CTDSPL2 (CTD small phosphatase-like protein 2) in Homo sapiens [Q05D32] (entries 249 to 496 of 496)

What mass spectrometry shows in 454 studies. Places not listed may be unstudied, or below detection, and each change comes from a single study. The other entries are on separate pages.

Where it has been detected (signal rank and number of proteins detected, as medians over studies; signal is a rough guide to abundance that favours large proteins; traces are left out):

* NCI-H2030 cells	#4000 of 6200 (1 study)
* A549-ACE2 cells (Homo sapiens with Severe acute respiratory syndrome coronavirus 2)	#4100 of 6300 (1 study)
* renal proximal tubular epithelial cells	#4500 of 7500 (1 study)
* HFFF-TERT fibroblasts (Homo sapiens with Vaccinia virus)	#4300 of 6900 (2 studies, 4000 to 4600)
* DU145 cells	#4000 of 6000 (1 study)
* SW480 cells	#4400 of 7200 (6 studies, 3300 to 5200)
* ARPE-19 cells	#4800 of 8300 (1 study)
* COR-L24 cells	#4800 of 8500 (1 study)
* SNU-423 cells	#4300 of 6600 (1 study)
* OVCAR-8 cells	#4200 of 6300 (2 studies, 4000 to 4400)
* Calu-3 cells (Homo sapiens with Severe acute respiratory syndrome coronavirus 2)	#4600 of 7400 (1 study)
* aortic endothelial cells	#4900 of 8600 (1 study)
* brain endothelial cells	#4900 of 8500 (1 study)
* SK-MEL-2 cells	#4800 of 8000 (1 study)
* articular chondrocytes	#4500 of 7200 (1 study)
* A549 cells (Homo sapiens with Influenza A virus)	#5000 of 8800 (2 studies, 4100 to 5900)
* iPSC-derived retinal pigment epithelium	#4700 of 7600 (1 study)
* Huh7 cells (Homo sapiens with SARS coronavirus)	#4300 of 6500 (1 study)
* mesenchymal stem cells	#4500 of 6900 (2 studies, 4300 to 4700)
* K029A cells	#4400 of 6600 (1 study)
* HPAC cells	#4200 of 6100 (1 study)
* NCI-H1568 cells	#4600 of 7200 (1 study)
* Calu-3 cells	#4700 of 7400 (1 study)
* iPSC-derived astrocytes (Homo sapiens with JC polyomavirus)	#4700 of 7600 (1 study)
* HEK293 Flp-In cells	#5000 of 8400 (1 study)
* LS1034 cells	#4800 of 7900 (1 study)
* lung	#5400 of 9800 (2 studies)
* breast	#4400 of 6600 (2 studies, 4000 to 4900)
* skin fibroblasts	#4700 of 7300 (2 studies, 3900 to 5500)
* iPSC-derived macrophages	#5300 of 9100 (1 study)
* A549-hACE2 cells (Homo sapiens with Severe acute respiratory syndrome coronavirus 2)	#4600 of 6700 (1 study)
* MCF7 and T47D cells	#4800 of 7400 (1 study)
* retinal pigment epithelium	#4700 of 7100 (1 study)
* OCI-Ly1 cells	#5000 of 7900 (1 study)
* A549-hACE2 cells	#4600 of 6700 (1 study)
* foreskin fibroblasts	#5300 of 9000 (1 study)
* osteoblasts	#4700 of 7100 (1 study)
* HMy2.C1R cells	#5000 of 7700 (1 study)
* bone marrow mesenchymal stem cells	#4800 of 7100 (1 study)
* WM239A cells	#4900 of 7200 (1 study)
* RC-K8 cells	#5300 of 7800 (1 study)
* kidney tubular epithelial cells	#5900 of 9200 (1 study)
* kidney endothelial cells	#5700 of 8500 (1 study)
* lung endothelial cells	#5700 of 8500 (1 study)
* SK-MEL-28 cells	#6500 of 11000 (1 study)
* head and neck squamous cell carcinoma tumor	#6200 of 9200 (1 study)

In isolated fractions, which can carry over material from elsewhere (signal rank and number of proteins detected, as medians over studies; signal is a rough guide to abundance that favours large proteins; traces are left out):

* U2OS cells, chromatin	#540 of 3600 (2 studies, 480 to 600)
* Huh7 cells, nucleus	#1000 of 4200 (1 study)
* HEK293 cells, chromatin	#1200 of 4500 (1 study)
* RPE1 cells, chromatin	#1300 of 4600 (1 study)
* fibroblasts, nucleus (Homo sapiens with Murine respirovirus)	#1500 of 6600 (1 study)
* HEK293F cells, nucleus	#1400 of 5100 (1 study)
* fibroblasts, nucleus	#1600 of 6600 (1 study)

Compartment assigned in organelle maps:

* nucleus	NCI-H1975 cells, NCI-H2009 cells, NCI-H727 cells, THP-1 cells
* chromatin	U2OS cells, THP-1 cells, A549 cells

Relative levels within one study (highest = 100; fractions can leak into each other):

* esophagus cancer cell lines 100, bone cancer cell lines 89, autonomic ganglia cancer cell lines 79, upper aerodigestive tract cancer cell lines 77, down to pleura cancer cell lines 28
* CAL-51 cells 100, SUM149PT cells 99, HCC1143 cells 78, BT-20 cells 68, down to HCC1419 cells 48
* embryoid bodies 100, induced pluripotent stem cells 45, foreskin fibroblasts 17
* HT-29 cells 100, induced pluripotent stem cells 69, RKO cells 56
* embryoid bodies 100, embryonic stem cells 80, foreskin fibroblasts 53
* RS4;11 cells 100, THP-1 cells 96, MM6 cells 86, ML-2 cells 86, down to Kasumi-1 cells 27
* Jurkat cells 100, CAL-33 cells 44, SK-N-AS cells 37, HEK293T cells 37
* HuH-1 cells 100, PH5CH hepatocytes 99, Hep3B cells 64, PLC/PRF/5 cells 61, down to HuH-6 cells 28
* LPS141 cells 100, Jurkat cells 68, SK-MEL-147 cells 59, K562 cells 57, down to SK-MEL-2 cells 26
* Panc 10.05 cells 100, MIA PaCa-2 cells 72, SW1990 cells 71, HPAC cells 43, down to AsPC-1 cells 11
* PH5CM-LTb1 cells 100, HuH-1 cells 91, PH5CH-LTm cells 90, PH5CH cells 89, down to Huh-6 cells 25
* NBL-S cells 100, NLF cells 66, SH-SY5Y cells 48
* GIN8 cells 100, GIN31 cells 73, astrocytes 57, GIN28 cells 40
* fractions of neural stem cells: nucleus 100, whole 22, cytosol 7

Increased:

* HIV-1 and SARS-CoV-2 co-infection vs mock — primary human brain astrocytes cultured from healthy cortical tissue — 1.7x (n=3)
* embryoid bodies vs iPSCs — embryoid bodies differentiated from human hi12 iPSCs vs human hi12 induced pluripotent stem cells — 2.1x (n=3)
* cPDS vs untreated — human HEK293T cells — 1.9x (n=5)
* HCMV infection (72 h) vs mock, in wild-type cells — human HFF-1 foreskin fibroblasts — 1.6x (n=4)
* HCMV infection (72 h) vs mock, in ZAP knockout cells — human HFF-1 foreskin fibroblasts — quantified only in KO HCMV 72h (n=4)
* Torin2 (24 h) vs DMSO — human HMC3 microglial cells — 1.5x (n=3)
* 25 µM mitragynine (24 h) vs DMSO vehicle — human HT-29 colorectal adenocarcinoma cells — 2.6x (n=5)
* 50 µM mitragynine (24 h) vs DMSO vehicle — human HT-29 colorectal adenocarcinoma cells — 3x (n=5)
* iPSC 201B7 vs parental dermal fibroblasts — human induced pluripotent stem cells 201B7 vs human dermal fibroblasts HDF1388 in culture — 7x (n=3)
* 10-fold excess cysteine vs complete medium (24 h) — human K562 cells — 1.7x (n=4)
* large cell neuroendocrine carcinoma vs adenocarcinoma — early-stage non-small cell lung cancer tumours — 1.4x (n=10)
* CREB knockdown vs control — human neuroblastoma cells — 2.9x (n=3)
* retinoic acid in 3% FBS for 6 days vs undifferentiated — human SH-SY5Y neuroblastoma cells — 1.6x (n=3)
* 8 days vs 0 min of differentiation — human pluripotent stem cells differentiating into cerebral organoids — 1.4x (n=4)
* H2O2 (60 min) vs untreated — chromatin fraction of human U2OS cells — 2.2x (n=4)

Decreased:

* 6 Gy irradiation (48 h) vs untreated, in PBRM1 knockout cells — human 1BR3-hTERT immortalized fibroblasts — 2.1x (n=2)
* 22Rv1 prostate cancer cells vs benign RWPE-1 cells, both in MEM — human 22Rv1 prostate cancer cells vs human RWPE-1 benign prostate epithelial cells — 1.7x (n=3)
* BRAF-inhibitor-resistant A375R vs parental A375, both DMSO-treated — BRAF-inhibitor-resistant human A375R melanoma cells selected with PLX4032 vs human A375 melanoma cells — 1.7x (n=4)
* bleomycin (60 ug/mL, 72 h) vs DMSO control — human A549 lung adenocarcinoma cells — 2.3x (n=5)
* dexamethasone (1 µM, 48 h) vs untreated — human A549 lung adenocarcinoma cells — 1.8x (n=4)
* 3D culture vs 2D adherent culture, control shGFP cells — human A673 Ewing sarcoma cells — 1.4x (n=3)
* doxycycline-induced EWSR1-FLI1 knockdown vs untreated — human A673 Ewing sarcoma cells with doxycycline-inducible EWSR1-FLI1 shRNA — 1.7x (n=3)
* EBV infection (2 days) vs uninfected — primary B cells isolated from human peripheral blood and cultured — 1.3x (n=3)
* doxycycline-induced EWSR1-ERG knockdown vs untreated — human CHLA-25 Ewing sarcoma cells with doxycycline-inducible EWSR1-ERG shRNA — 1.8x (n=3)
* 14 days of differentiation (PBS) vs undifferentiated — human neural stem cells differentiated in culture for 14 days vs human neural stem cells in culture — 1.8x (n=3)
* orthochromatic stage vs polychromatophilic stage — FACS-sorted erythroid cells from in vitro differentiation of human CD34+ hematopoietic stem and progenitor cells — 1.6x (n=4)
* doxycycline-induced EWSR1-FLI1 knockdown vs untreated — human EW-7 Ewing sarcoma cells with doxycycline-inducible EWSR1-FLI1 shRNA — 1.8x (n=3)
* gefitinib-resistant HCC827/GR vs parental HCC827 — human HCC827 lung adenocarcinoma cells — 1.8x (n=3)
* ATP5F1B knockout vs wild type — human HEK293 cells — 1.5x (n=3)
* cysteine-free medium vs complete medium (24 h) — human HEK293T cells — 1.5x (n=4)
* CD44 siRNA knockdown vs control — human Hs578T breast cancer cells — 1.4x (n=3)
* replicative senescent vs proliferative — NP-40-insoluble fraction of human IMR90 lung fibroblasts — 2.5x (n=4)
* replicative senescent vs proliferative, both ATP-supplemented — NP-40-insoluble fraction of human IMR90 lung fibroblasts — 2x (n=4)
* replicative senescent vs proliferative — NP-40-soluble fraction of human IMR90 lung fibroblasts — 1.6x (n=4)
* replicative senescent vs proliferative, both ATP-supplemented — NP-40-soluble fraction of human IMR90 lung fibroblasts — 2.5x (n=4)
* replicative senescent vs proliferative — total lysate of human IMR90 lung fibroblasts — 2x (n=4)
* Inflachromene (5 days) vs untreated — proliferative early-passage human IMR90 lung fibroblasts — 3.5x (n=3)
* serum starvation (0.01% FBS, 1 day) vs complete medium — proliferative early-passage human IMR90 lung fibroblasts — 2.4x (n=3)
* hydrogen peroxide (2 h, lysed 24 h later) vs untreated — proliferative early-passage human IMR90 lung fibroblasts — 1.8x (n=3)
* replicative senescence vs proliferative cells — human IMR90 lung fibroblasts — 2.1x (n=4)
* replicative senescence vs proliferative — human IMR90 lung fibroblasts — 1.7x (n=4)
* replicative senescence vs proliferative, both treated with 8 uM Bortezomib for 4 h — human IMR90 lung fibroblasts — 1.6x (n=4)
* induced hepatocytes vs iPSCs, both control — induced hepatocytes differentiated from human iPSCs in culture vs human induced pluripotent stem cells — 1.6x (n=5)
* day 4 vs day 0 of neuronal differentiation — H9 human embryonic stem cells differentiating into induced neurons by NGN2 induction — 1.5x (n=2)
* day 6 vs day 0 of neuronal differentiation — H9 human embryonic stem cells differentiating into induced neurons by NGN2 induction — 1.5x (n=2)
* day 10 vs day 0 of neuronal differentiation — H9 human embryonic stem cells differentiating into induced neurons by NGN2 induction — 1.4x (n=2)
* day 12 vs day 0 of neuronal differentiation — H9 human embryonic stem cells differentiating into induced neurons by NGN2 induction — 1.5x (n=2)
* day 7 of neuronal induction vs undifferentiated iPSCs — human iPSC-derived cells carrying doxycycline-inducible NGN2, cultured feeder-free — 3.5x (n=3)
* day 14 of neuronal induction vs undifferentiated iPSCs — human iPSC-derived cells carrying doxycycline-inducible NGN2, cultured feeder-free — 2.6x (n=3)
* iPSC-derived endothelial cells (day 21) vs undifferentiated iPSCs — human iPSC-derived endothelial cells vs human induced pluripotent stem cells — 12x (n=3)
* day 17 of differentiation vs day 0 — human induced pluripotent stem cells differentiated into keratinocytes in culture — 2.6x (n=5)
* day 7 of neuronal differentiation vs undifferentiated iPSCs — human KOLF2.1J iPSCs differentiated into neurons in culture — 2.8x (n=5)
* day 10 of neuronal differentiation vs undifferentiated iPSCs — human KOLF2.1J iPSCs differentiated into neurons in culture — 5.3x (n=5)
* day 14 of neuronal differentiation vs undifferentiated iPSCs — human KOLF2.1J iPSCs differentiated into neurons in culture — 6.8x (n=5)
* day 21 of neuronal differentiation vs undifferentiated iPSCs — human KOLF2.1J iPSCs differentiated into neurons in culture — 7.1x (n=5)
* day 28 of neuronal differentiation vs undifferentiated iPSCs — human KOLF2.1J iPSCs differentiated into neurons in culture — 20x (n=5)
* day 13 of differentiation vs day 0 iPSCs — human Ff-I01 iPSCs differentiated into hepatocyte-like cells in 2D culture — 1.8x (n=3)
* day 17 of differentiation vs day 0 iPSCs — human Ff-I01 iPSCs differentiated into hepatocyte-like cells in 2D culture — 2.7x (n=2)
* day 21 of differentiation vs day 0 iPSCs — human Ff-I01 iPSCs differentiated into hepatocyte-like cells in 2D culture — 3.7x (n=3)
* imatinib-resistant ImR vs parental K562, both drug-free — human K562 chronic myeloid leukemia cells and their imatinib-resistant derivative ImR — 1.8x (n=4)
* differentiation day 3 (72 h) vs proliferating myoblasts (day -1) — immortalized human KM155C25 skeletal muscle satellite cells — 1.4x (n=3)
* differentiation day 4 (96 h) vs proliferating myoblasts (day -1) — immortalized human KM155C25 skeletal muscle satellite cells — 1.4x (n=3)
* LNCaP prostate cancer cells vs benign RWPE-1 cells, both in MEM — human LNCaP prostate cancer cells vs human RWPE-1 benign prostate epithelial cells — 1.8x (n=3)
* 10 nM R1881 vs ethanol vehicle — human LNCaP cells grown in charcoal-stripped serum medium — 4.1x (n=3)
* day 15 of differentiation vs day 0, wild type — human LUHMES cells differentiated towards neurons in culture — 2.9x (n=3)
* ovariectomy with vehicle vs intact mice with vehicle — MM134 human lobular carcinoma cell xenograft tumours grown intraductally in mouse mammary glands — 2.2x (n=5)
* TGF-β1 (10 days) vs untreated — human MCF10A cells — 1.5x (n=2)
* palbociclib (7 days) vs DMSO, in serum-containing medium — human MDA-MB-231 breast cancer cells — 2.7x (n=2)
* palbociclib (7 days) vs DMSO, serum-free medium for the last 24 h — human MDA-MB-231 breast cancer cells — 2.7x (n=3)
* doxycycline-induced CTTN knockdown vs uninduced — Mel-167 circulating melanoma tumor cell line with doxycycline-inducible CTTN shRNA — 2.8x (n=3)
* doxycycline-induced EWSR1-FLI1 knockdown vs untreated — human MHH-ES-1 Ewing sarcoma cells with doxycycline-inducible EWSR1-FLI1 shRNA — 2.6x (n=3)
* palbociclib (24 h) vs DMSO — human MM.1S multiple myeloma cells — 1.3x (n=2)
* crenolanib plus HPI-1 combination vs DMSO control — human MOLM-14 acute myeloid leukemia cells — 1.3x (n=3)
* doxycycline-induced CDS2 knockout vs DMSO vehicle — human OMM2.5 uveal melanoma cells expressing Cas9 with a doxycycline-inducible CDS2 sgRNA — 1.7x (n=3)
* BCL2 inhibitor (72 h) vs DMSO — human high-grade serous ovarian cancer cells — 1.8x (n=3)
* RMC-7977 (168 h) vs DMSO — human PANC-1 pancreatic cancer cells — 1.7x (n=3)
* sotorasib (5 days) vs DMSO — human pancreatic ductal adenocarcinoma cells — 3.1x (n=3)
* day 59 duct-like organoids vs day 13 pancreatic progenitors — pancreatic cells differentiated in vitro from human embryonic stem cell line HUES8 — 1.7x (n=3)
* compound T (48 h) vs DMSO — human PC3 cells — 1.6x (n=3)
* β-boswellic acid (50 µM, 48 h) vs untreated — human PC-3 prostate cancer cells — 1.9x (n=3)
* olaparib plus abiraterone (24 h) vs untreated — patient-derived organoids from metastatic prostate cancer (line B110L) — 1.7x (n=2)
* olaparib plus abiraterone vs olaparib alone (24 h) — patient-derived organoids from metastatic prostate cancer (line B110L) — 1.5x (n=2)
* day 3 vs day 0 of neuronal induction, 2D culture — human ReNcell neural stem cells differentiated into neurons — 1.7x (n=2)
* day 8 vs day 0 of neuronal induction, 2D culture — human ReNcell neural stem cells differentiated into neurons — 1.9x (n=2)
* day 18 vs day 0 of neuronal induction, 2D culture — human ReNcell neural stem cells differentiated into neurons — 2.2x (n=2)
* 10 µM TBBPS vs DMSO (4 days) — in vitro differentiated human SGBS adipocytes — quantified only in DMSO 4 days (n=4)
* heterozygous USP7 knockout vs wild type, undifferentiated — human SH-SY5Y neuroblastoma cells — 1.6x (n=3)
* differentiated vs undifferentiated, wild type — human SH-SY5Y neuroblastoma cells — 2x (n=3)
* differentiation for 10 days vs undifferentiated, wild type — human SH-SY5Y neuroblastoma cells — 3.3x (n=3)
* 10-fold excess cysteine vs complete medium (24 h) — human SKBR3 cells — 1.6x (n=3)
* PMA-differentiated M0 macrophages vs undifferentiated THP-1 monocytes — PMA-differentiated human THP-1 macrophages vs human THP-1 cells — 2.7x (n=3)
* TBXT-inhibiting DARPin D4 vs control DARPin E3_5, both with non-targeting sgRNA — human UM-Chor1 chordoma cells expressing Cas9 — 3.8x (n=3)
* TBXT-inhibiting DARPin D4 vs control DARPin E3_5, both with IGFBP3 knockout — human UM-Chor1 chordoma cells expressing Cas9 — 2x (n=3)
* reconditioning with whole blood vs decellularized — tissue-engineered human veins — 1.4x (n=15)

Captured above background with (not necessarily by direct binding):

* XIST RNA FISH+ labeling vs control — streptavidin pull-downs of biotinylated proteins from fixed human cultured cells — quantified only in XIST FISH+ (n=3)
* PLK1-3HA pull-down vs control pull-down — anti-HA pull-downs from human cultured cells arrested in mitosis with nocodazole and treated with BI-2536 — quantified only in PLK1-3HA (n=6)
* nucleosome pull-down vs empty beads — streptavidin-bead pull-downs from human HEK293T cell lysate — quantified only in nucleosome (n=3)
* chromatosome (unmodified H1.2) pull-down vs empty beads — streptavidin-bead pull-downs from human HEK293T cell lysate — quantified only in chromatosome unmodified (n=3)

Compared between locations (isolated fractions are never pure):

* blood outgrowth endothelial cells vs umbilical vein endothelial cells, both untreated — Homo sapiens — 2.3x lower (n=3)
* nucleus vs cytosol, resting cells — Homo sapiens CD4+ T cells — 12x higher (n=3)
* nucleus vs cytoplasm in mock-infected cells — Homo sapiens cultured cells — quantified only in mock nucleus (n=4)
* foreskin fibroblasts vs H9 embryonic stem cells — Homo sapiens — 1.5x lower (n=3)
* nuclear fraction vs cytoplasmic fraction — Homo sapiens HEK293F cells — quantified only in nucleus input (n=4)
* HepG2 cells vs PH5CH hepatocytes — Homo sapiens — 2.4x lower (n=3)
* HLE cells vs PH5CH hepatocytes — Homo sapiens — 2.4x lower (n=3)
* HT-29 cells vs iPSCs — Homo sapiens — 1.4x higher (n=3)
* nucleus vs whole cell input — human neural stem cells — 4.1x higher (n=4)
* nucleus vs cytosol — human neural stem cells — 12x higher (n=4)
* hSYN1::dTomato+ neurons vs SOX2::EGFP+ progenitors at day 40 — Homo sapiens — 1.5x lower (n=3)
* skull vs vertebra — Homo sapiens — 1.9x lower (n=15)
* tumor cell compartment vs stroma compartment, primary tumor — Homo sapiens — 4.1x lower (n=12)

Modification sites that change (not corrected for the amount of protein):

* K53 acetylation (Q05D32): HDAC3 knockout with catalytically inactive HDAC3 vs wild type — human HAP1 cells — 1.3x higher (n=3)
* K92 acetylation (Q05D32): HDAC3 knockout with catalytically inactive HDAC3 vs wild type — human HAP1 cells — 1.8x higher (n=3)
* S104 phosphorylation (Q05D32): 10% serum (10 min) vs untreated — human BT-474 cells — 2.1x higher (n=4)
* S104 phosphorylation (Q05D32): 10% serum (10 min) vs untreated — human cardiac myocytes (HCM) in culture — 3.4x higher (n=4)
* S104 phosphorylation (Q05D32): 10% serum (10 min) vs untreated — human DLD-1 cells — 1.9x higher (n=4)
* S104 phosphorylation (Q05D32): 10% serum (10 min) vs untreated — human HaCaT cells — 4x higher (n=4)
* S104 phosphorylation (Q05D32): glucagon vs vehicle — human hepatocellular carcinoma cells, phosphopeptide-enriched — 3.3x higher (n=4)
* S104 phosphorylation (Q05D32): 10% serum (10 min) vs untreated — human MIA PaCa-2 cells — 1.5x higher (n=4)
* S104 phosphorylation (Q05D32): 10% serum (10 min) vs untreated — human ML-1 cells — 1.6x higher (n=4)
* S134 phosphorylation (Q05D32): HBSS starvation (1 h) vs fed DMEM — human A549 cells — 1.7x lower (n=6)
* S134 phosphorylation (Q05D32): MRTX1257 (24 h) vs DMSO — human MIA PaCa-2 pancreatic cancer cells — 1.4x lower (n=4)
* S134 phosphorylation (Q05D32): copanlisib (24 h) vs vehicle control (24 h) — human pancreatic ductal adenocarcinoma cells — 2x lower (n=3)
* S28 phosphorylation (Q05D32): 30 min anti-IgM stimulation vs unstimulated, both with DMSO solvent — human BL-2 Burkitt lymphoma cells — 2.8x higher (n=2)
* S28 phosphorylation (Q05D32): 10% serum (10 min) vs untreated — human BT-474 cells — 2.7x higher (n=4)
* S28 phosphorylation (Q05D32): 10% serum (10 min) vs untreated — human cardiac myocytes (HCM) in culture — 2.8x higher (n=4)
* S28 phosphorylation (Q05D32): 10% serum (10 min) vs untreated — human DLD-1 cells — 5.8x higher (n=4)
* S28 phosphorylation (Q05D32): MRTX1257 (24 h) vs DMSO — human NCI-H358 lung cancer cells — 3.1x lower (n=4)
* S28 phosphorylation (Q05D32): 10% serum (10 min) vs untreated — human HaCaT cells — 9.5x higher (n=4)
* S28 phosphorylation (Q05D32): Salmonella infection (30 min) vs uninfected — human HCT116 cells — 1.6x higher (n=3)
* S28 phosphorylation (Q05D32): Salmonella infection for 2 h vs 30 min — human HCT116 cells — 2.3x lower (n=3)
* S28 phosphorylation (Q05D32): 10% serum (10 min) vs untreated — human HepG2 cells — 4.6x higher (n=4)
* S28 phosphorylation (Q05D32): activation for 15 min vs unstimulated — human Jurkat T cells — 5.4x higher (n=3)
* S28 phosphorylation (Q05D32): activation for 6 h vs unstimulated — human Jurkat T cells — 2.2x higher (n=3)
* S28 phosphorylation (Q05D32): activation for 18 h vs unstimulated — human Jurkat T cells — 2.9x higher (n=3)
* S28 phosphorylation (Q05D32): EGF 5 nM (10 min) vs unstimulated in parental cells — human MCF7 breast cancer cells — 6.4x higher (n=3)
* S28 phosphorylation (Q05D32): MRTX1257 (24 h) vs DMSO — human MIA PaCa-2 pancreatic cancer cells — 1.9x lower (n=4)
* S28 phosphorylation (Q05D32): 10% serum (10 min) vs untreated — human MIA PaCa-2 cells — 2.1x higher (n=4)
* S28 phosphorylation (Q05D32): 10% serum (10 min) vs untreated — human ML-1 cells — 2.3x higher (n=4)
* S28 phosphorylation (Q05D32): vvDD-IL2 vaccinia virus infection vs mock — human PANC-1 pancreatic carcinoma cells — 1.6x higher (n=4)
* S28 phosphorylation (Q05D32): SCF (8 min) vs untreated — human skin-derived mast cells cultured from skin — quantified only in SCF 8 min (n=3)
* S28 phosphorylation (Q05D32): SCF (30 min) vs untreated — human skin-derived mast cells cultured from skin — quantified only in SCF 30 min (n=3)
* S28 phosphorylation (Q05D32): SCF (8 min) vs untreated — human skin-derived mast cells cultured from foreskin tissue — quantified only in SCF 8 min (n=3)
* S28 phosphorylation (Q05D32): SCF (30 min) vs untreated — human skin-derived mast cells cultured from foreskin tissue — quantified only in SCF 30 min (n=3)
* S28 phosphorylation (Q05D32): 1 day vs 0 min of differentiation — human pluripotent stem cells differentiating into cerebral organoids — 1.6x higher (n=4)
* S28 phosphorylation (Q05D32): 8 days vs 0 min of differentiation — human pluripotent stem cells differentiating into cerebral organoids — 1.8x higher (n=4)
* S28 phosphorylation (Q05D32): additional 10% serum (10 min) vs untreated — human SU-DHL-4 cells — 4.1x higher (n=4)
* S28 phosphorylation (Q05D32): LB-100 (4 µM, 12 h) vs untreated — human SW-480 colorectal adenocarcinoma cells — 2.2x higher (n=4)
* S28 phosphorylation (Q05D32): MRTX1257 (24 h) vs DMSO — human SW837 colorectal cancer cells — 1.4x lower (n=4)
* S33 phosphorylation (Q05D32): 1 day vs 0 min of differentiation — human pluripotent stem cells differentiating into cerebral organoids — 1.4x higher (n=4)
* S33 phosphorylation (Q05D32): 8 days vs 0 min of differentiation — human pluripotent stem cells differentiating into cerebral organoids — 1.9x higher (n=4)
* S50 phosphorylation (Q05D32): 30 min anti-IgM stimulation vs unstimulated, both with DMSO solvent — human BL-2 Burkitt lymphoma cells — 2.4x lower (n=2)
* S51 phosphorylation (Q05D32): HBSS starvation (1 h) vs fed DMEM — human A549 cells — 2.4x lower (n=6)
* S51 phosphorylation (Q05D32): 30 min anti-IgM stimulation vs unstimulated, both with DMSO solvent — human BL-2 Burkitt lymphoma cells — 2.9x lower (n=2)
* S51 phosphorylation (Q05D32): Salmonella infection (2 h) vs uninfected — human HCT116 cells — 3.5x lower (n=3)
* S51 phosphorylation (Q05D32): Salmonella infection for 2 h vs 30 min — human HCT116 cells — 1.8x lower (n=3)
* S51 phosphorylation (Q05D32): copanlisib (24 h) vs vehicle control (24 h) — human pancreatic ductal adenocarcinoma cells — 2x lower (n=3)
* S51 phosphorylation (Q05D32): copanlisib plus subasumstat (24 h) vs vehicle control (24 h) — human pancreatic ductal adenocarcinoma cells — 2.5x lower (n=3)
* S69 phosphorylation (Q05D32): vvDD-IL2 vaccinia virus infection vs mock — human PANC-1 pancreatic carcinoma cells — 2.1x lower (n=4)
* S85 phosphorylation (Q05D32): cisplatin for 24 h vs untreated, V5-CT45 cells — human OVCAR5 ovarian cancer cells — 2.4x higher (n=4)
* S9 phosphorylation (Q05D32): 30 min anti-IgM stimulation vs unstimulated, both with DMSO solvent — human BL-2 Burkitt lymphoma cells — 1.9x higher (n=2)
* S9 phosphorylation (Q05D32): 10% serum (10 min) vs untreated — human BT-474 cells — 5.7x higher (n=4)
* S9 phosphorylation (Q05D32): 10% serum (10 min) vs untreated — human cardiac myocytes (HCM) in culture — 14x higher (n=4)
* S9 phosphorylation (Q05D32): 10% serum (10 min) vs untreated — human DLD-1 cells — 5.3x higher (n=4)
* S9 phosphorylation (Q05D32): MRTX1257 (72 h) vs DMSO — human NCI-H358 lung cancer cells — 1.7x lower (n=4)
* S9 phosphorylation (Q05D32): 10% serum (10 min) vs untreated — human HaCaT cells — 10x higher (n=4)
* S9 phosphorylation (Q05D32): Salmonella infection (30 min) vs uninfected — human HCT116 cells — 4.4x higher (n=3)
* S9 phosphorylation (Q05D32): Salmonella infection (2 h) vs uninfected — human HCT116 cells — 1.9x higher (n=3)
* S9 phosphorylation (Q05D32): Salmonella infection for 2 h vs 30 min — human HCT116 cells — 2.1x lower (n=3)
* S9 phosphorylation (Q05D32): 10% serum (10 min) vs untreated — human ML-1 cells — 1.6x higher (n=4)
* S9 phosphorylation (Q05D32): USP7 inhibitor (2 h) vs untreated — human retinal pigment epithelial cells — 1.4x higher (n=3)
* S9 phosphorylation (Q05D32): okadaic acid vs untreated — human retinal pigment epithelial cells — 4.8x higher (n=3)
* S9 phosphorylation (Q05D32): additional 10% serum (10 min) vs untreated — human SU-DHL-4 cells — 2.1x higher (n=4)
* S9 phosphorylation (Q05D32): LB-100 (4 µM, 12 h) vs untreated — human SW-480 colorectal adenocarcinoma cells — quantified only in LB-100 (n=4)
* T60 phosphorylation (Q05D32): 30 min anti-IgM stimulation vs unstimulated, both with DMSO solvent — human BL-2 Burkitt lymphoma cells — 2.1x lower (n=2)
* T86 phosphorylation (Q05D32): 30 min anti-IgM stimulation vs unstimulated, both with DMSO solvent — human BL-2 Burkitt lymphoma cells — 1.9x lower (n=2)
* T86 phosphorylation (Q05D32): 10% serum (10 min) vs untreated — human HepG2 cells — 22x lower (n=4)
* T86 phosphorylation (Q05D32): cisplatin for 24 h vs untreated, V5-CT45 cells — human OVCAR5 ovarian cancer cells — 3.1x higher (n=4)
* T86 phosphorylation (Q05D32): LB-100 (4 µM, 12 h) vs untreated — human SW-480 colorectal adenocarcinoma cells — 2.2x higher (n=4)